**Proteins co-purifying with SFB-tagged FAM134B from human HEK293T cells (1 to 142 of 284)**

HEK293T cells treated with a non-targeting control siRNA were transiently transfected with either SFB-tagged FAM134B (RETREG1) or the empty SFB vector. They were then lysed in Triton X-100 and the tagged protein was affinity-purified. FAM134B is an ER-phagy receptor whose reticulon-homology domain bends and fragments ER sheets. It binds LC3-family proteins, which delivers ER fragments to autophagosomes.

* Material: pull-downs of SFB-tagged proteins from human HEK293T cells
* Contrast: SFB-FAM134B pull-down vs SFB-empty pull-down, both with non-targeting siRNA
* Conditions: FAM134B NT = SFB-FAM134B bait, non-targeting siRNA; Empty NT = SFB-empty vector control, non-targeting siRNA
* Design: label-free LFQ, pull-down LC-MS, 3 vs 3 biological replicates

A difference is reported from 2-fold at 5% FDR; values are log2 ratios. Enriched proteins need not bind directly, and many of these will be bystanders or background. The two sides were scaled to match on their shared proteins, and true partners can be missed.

Of 1510 proteins compared, 284 were enriched.

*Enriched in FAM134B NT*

| gene name | protein | log2 fold change |
| --- | --- | --- |
| SURF4 | Surfeit locus protein 4 | +5.6 |
| CAV1 | Caveolin-1 | +5.5 |
| TMEM43 | Transmembrane protein 43 | +5.5 |
| RETREG1 | Reticulophagy regulator 1 | +5.3 |
| SPTLC1 | Serine palmitoyltransferase 1 | +4.6 |
| VAPA | Vesicle-associated membrane protein-associated protein A | +4.5 |
| EMC1 | ER membrane protein complex subunit 1 | +4.5 |
| STOM | Stomatin | +4.4 |
| SLC16A1 | Monocarboxylate transporter 1 | +4.4 |
| BCAP31 | B-cell receptor-associated protein 31 | +4.3 |
| DHCR7 | 7-dehydrocholesterol reductase | +4.2 |
| NUP155 | Nuclear pore complex protein Nup155 | +4.1 |
| ATP1A1 | Sodium/potassium-transporting ATPase subunit alpha-1 | +4.0 |
| RER1 | Protein RER1 | +4.0 |
| CYFIP1 | Cytoplasmic FMR1-interacting protein 1 | +3.8 |
| PGRMC1 | Membrane-associated progesterone receptor component 1 | +3.6 |
| CISD2 | CDGSH iron-sulfur domain-containing protein 2 | +3.5 |
| TRAM1 | Translocating chain-associated membrane protein 1 | +3.4 |
| SEC62 | Translocation protein SEC62 | +3.4 |
| ACSL3 | Fatty acid CoA ligase Acsl3 | +3.3 |
| HSD17B12 | Very-long-chain 3-oxoacyl-CoA reductase | +3.3 |
| ATL3 | Atlastin-3 | +3.2 |
| COMT | Catechol O-methyltransferase | +3.2 |
| SLC16A3 | Monocarboxylate transporter 4 | +3.1 |
| PDE3A | cGMP-inhibited 3',5'-cyclic phosphodiesterase 3A | +3.0 |
| SLC2A1 | Solute carrier family 2, facilitated glucose transporter member 1 | +3.0 |
| ERLIN1 | Erlin-1 | +3.0 |
| NCAPD2 | Condensin complex subunit 1 | +3.0 |
| ATP2A2 | Sarcoplasmic/endoplasmic reticulum calcium ATPase 2 | +2.9 |
| HUWE1 | E3 ubiquitin-protein ligase HUWE1 | +2.9 |
| HM13 | Signal peptide peptidase | +2.9 |
| ALDH3A2 | Aldehyde dehydrogenase family 3 member A2 | +2.9 |
| TM9SF3 | Transmembrane 9 superfamily member 3 | +2.9 |
| LBR | Delta(14)-sterol reductase LBR | +2.8 |
| SEC22B | Vesicle-trafficking protein SEC22b | +2.8 |
| HEATR1 | HEAT repeat-containing protein 1 | +2.7 |
| VAPB | Vesicle-associated membrane protein-associated protein B/C | +2.7 |
| CHP1 | Calcineurin B homologous protein 1 | +2.7 |
| SLC25A10 | Mitochondrial dicarboxylate carrier | +2.7 |
| FAF2 | FAS-associated factor 2 | +2.6 |
| SRPRB | Signal recognition particle receptor subunit beta | +2.6 |
| TMEM33 | Transmembrane protein 33 | +2.6 |
| ALG1 | Chitobiosyldiphosphodolichol beta-mannosyltransferase | +2.6 |
| FARSA | Phenylalanine--tRNA ligase alpha subunit | +2.5 |
| STT3A | Dolichyl-diphosphooligosaccharide--protein glycosyltransferase subunit STT3A | +2.5 |
| STT3B | Dolichyl-diphosphooligosaccharide--protein glycosyltransferase subunit STT3B | +2.5 |
| SLC25A3 | Solute carrier family 25 member 3 | +2.4 |
| SEC63 | Translocation protein SEC63 homolog | +2.4 |
| SLC25A1 | Tricarboxylate transport protein, mitochondrial | +2.4 |
| CPT1A | Carnitine O-palmitoyltransferase 1, liver isoform | +2.3 |
| CKAP4 | Cytoskeleton-associated protein 4 | +2.3 |
| TNPO3 | Transportin-3 | +2.3 |
| PGRMC2 | Membrane-associated progesterone receptor component 2 | +2.3 |
| SEC61A1/SEC61A2 | Protein transport protein Sec61 subunit alpha isoform 1 | +2.2 |
| TECR | Very-long-chain enoyl-CoA reductase | +2.2 |
| MTCH2 | Mitochondrial carrier homolog 2 | +2.2 |
| TRIM16/TRIM16L | Tripartite motif-containing protein 16 | +2.1 |
| EMD | Emerin | +2.1 |
| HACD3 | Very-long-chain (3R)-3-hydroxyacyl-CoA dehydratase 3 | +2.1 |
| PYCR1 | Pyrroline-5-carboxylate reductase 1, mitochondrial | +2.1 |
| LPCAT1 | Lysophosphatidylcholine acyltransferase 1 | +2.1 |
| DHCR24 | Delta(24)-sterol reductase | +2.1 |
| SLC25A11 | Mitochondrial 2-oxoglutarate/malate carrier protein | +2.0 |
| SQSTM1 | Sequestosome-1 | +2.0 |
| ACSL4 | Long-chain-fatty-acid--CoA ligase 4 | +2.0 |
| TM9SF2 | Transmembrane 9 superfamily member 2 | +2.0 |
| VDAC2 | Non-selective voltage-gated ion channel VDAC2 | +2.0 |
| ZMPSTE24 | CAAX prenyl protease 1 homolog | +2.0 |
| CLPTM1L | Lipid scramblase CLPTM1L | +2.0 |
| ASPH | Aspartyl/asparaginyl beta-hydroxylase | +2.0 |
| PLAA | Phospholipase A-2-activating protein | +2.0 |
| RPN1 | Dolichyl-diphosphooligosaccharide--protein glycosyltransferase subunit 1 | +2.0 |
| IMMT | MICOS complex subunit MIC60 | +1.9 |
| USO1 | General vesicular transport factor p115 | +1.9 |
| VPS35 | Vacuolar protein sorting-associated protein 35 | +1.9 |
| ILK | Scaffold protein ILK | +1.9 |
| PCID2 | PCI domain-containing protein 2 | +1.8 |
| ATAD3B | ATPase family AAA domain-containing protein 3B | +1.8 |
| ZC3HAV1 | Zinc finger CCCH-type antiviral protein 1 | +1.8 |
| CHCHD3 | MICOS complex subunit MIC19 | +1.8 |
| PUM3 | Pumilio homolog 3 | +1.8 |
| NNT | NAD(P) transhydrogenase, mitochondrial | +1.8 |
| ADSS2 | Adenylosuccinate synthetase isozyme 2 | +1.8 |
| RPN2 | Dolichyl-diphosphooligosaccharide--protein glycosyltransferase subunit 2 | +1.8 |
| XPOT | Exportin-T | +1.8 |
| GSTM3 | Glutathione S-transferase Mu 3 | +1.8 |
| SFXN1 | Sideroflexin-1 | +1.8 |
| RAB3GAP1 | Rab3 GTPase-activating protein catalytic subunit | +1.7 |

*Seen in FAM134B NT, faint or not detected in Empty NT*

| gene name | description | replicates detected |
| --- | --- | --- |
| MAP1LC3B/MAP1LC3B2 | Microtubule-associated protein 1 light chain 3 beta | 3/3 |
| CAV2 | Caveolin-2 | 3/3 |
| SIGMAR1 | Sigma non-opioid intracellular receptor 1 | 3/3 |
| CXCR4 | C-X-C chemokine receptor type 4 | 3/3 |
| DNAJC11 | DnaJ homolog subfamily C member 11 | 3/3 |
| ARL6IP1 | ADP-ribosylation factor-like protein 6-interacting protein 1 | 3/3 |
| CERS2 | Ceramide synthase 2 | 3/3 |
| EBP | 3-beta-hydroxysteroid-Delta(8),Delta(7)-isomerase | 3/3 |
| RPL34 | Large ribosomal subunit protein eL34 | 3/3 |
| ITPR3 | Inositol 1,4,5-trisphosphate-gated calcium channel ITPR3 | 3/3 |
| ANO10 | Anoctamin-10 | 3/3 |
| TBL2 | Transducin beta-like protein 2 | 3/3 |
| SLC25A6 | ADP/ATP translocase 3 | 3/3 |
| ESYT2 | Extended synaptotagmin-2 | 3/3 |
| UQCR10 | Cytochrome b-c1 complex subunit 9 | 3/3 |
| SLC30A7 | Zinc transporter 7 | 3/3 |
| TUBG1/TUBG2 | Tubulin gamma-1 chain | 3/3 |
| RAB21 | Ras-related protein Rab-21 | 3/3 |
| SLC16A7 | Monocarboxylate transporter 2 | 3/3 |
| FADS1 | Acyl-CoA (8-3)-desaturase | 3/3 |
| OTULINL | Inactive ubiquitin thioesterase OTULINL | 3/3 |
| YIPF5 | Protein YIPF5 | 3/3 |
| UBE2M | NEDD8-conjugating enzyme Ubc12 | 3/3 |
| REEP3 | Receptor expression-enhancing protein 3 | 3/3 |
| RAB6A/RAB6B | Ras-related protein Rab-6A | 3/3 |
| TSPO | Translocator protein | 3/3 |
| SLC39A14 | Metal cation symporter ZIP14 | 3/3 |
| ITPR1 | Inositol 1,4,5-trisphosphate-gated calcium channel ITPR1 | 3/3 |
| FKBP8 | Peptidyl-prolyl cis-trans isomerase FKBP8 | 3/3 |
| DPY19L1 | Protein C-mannosyl-transferase DPY19L1 | 3/3 |
| TRAM2 | Translocating chain-associated membrane protein 2 | 3/3 |
| SPTLC2 | Serine palmitoyltransferase 2 | 3/3 |
| DPM1 | Dolichol-phosphate mannosyltransferase subunit 1 | 3/3 |
| HMOX2 | Heme oxygenase 2 | 3/3 |
| ITPRIP | Inositol 1,4,5-trisphosphate receptor-interacting protein | 3/3 |
| MAGT1 | Dolichyl-diphosphooligosaccharide--protein glycosyltransferase subunit MAGT1 | 3/3 |
| FADS2 | Acyl-CoA 6-desaturase | 3/3 |
| FNDC3B | Fibronectin type III domain-containing protein 3B | 3/3 |
| NUP205 | Nuclear pore complex protein Nup205 | 3/3 |
| NDC1 | Nucleoporin NDC1 | 3/3 |
| ATP9A | Probable phospholipid-transporting ATPase IIA | 3/3 |
| DEGS1 | Sphingolipid delta(4)-desaturase DES1 | 3/3 |
| ILVBL | 2-hydroxyacyl-CoA lyase 2 | 3/3 |
| PTDSS2 | Phosphatidylserine synthase 2 | 3/3 |
| SLC25A13 | Electrogenic aspartate/glutamate antiporter SLC25A13, mitochondrial | 3/3 |
| CYP51A1 | Lanosterol 14-alpha demethylase | 3/3 |
| PDXDC1 | Pyridoxal-dependent decarboxylase domain-containing protein 1 | 3/3 |
| PON2 | Serum paraoxonase/arylesterase 2 | 3/3 |
| SLC27A4 | Long-chain fatty acid transport protein 4 | 3/3 |
| PPP6R3 | Serine/threonine-protein phosphatase 6 regulatory subunit 3 | 3/3 |
| SAR1A | Small COPII coat GTPase SAR1A | 3/3 |
| REEP4 | Receptor expression-enhancing protein 4 | 3/3 |
| SLC35B2 | Adenosine 3'-phospho 5'-phosphosulfate transporter 1 | 3/3 |
| ERGIC1 | Endoplasmic reticulum-Golgi intermediate compartment protein 1 | 3/3 |

The proteins enriched with FAM134B are largely ER membrane residents, including SEC62, TRAM1, BCAP31, atlastin-3 and the reticulon-like ARL6IP1. LC3B was detected only with the bait, in line with FAM134B's role as an LC3-binding receptor. Plasma membrane proteins such as caveolin-1, stomatin and the Na+/K+-ATPase are also enriched, which may reflect detergent co-solubilized membrane from an overexpressed membrane bait rather than direct binding.